== RPP30, Ribonuclease P protein subunit p30 in Bos taurus ==

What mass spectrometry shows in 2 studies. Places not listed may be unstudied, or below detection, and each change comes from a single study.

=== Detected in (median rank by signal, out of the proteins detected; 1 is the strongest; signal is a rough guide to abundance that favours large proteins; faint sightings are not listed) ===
* myoblasts | rank 2400 of 4800 (1 study)
* MDBK cells (Bos taurus with Caprine alphaherpesvirus 1) | rank 2000 of 3100 (1 study)
* MDBK cells | rank 2100 of 3100 (1 study)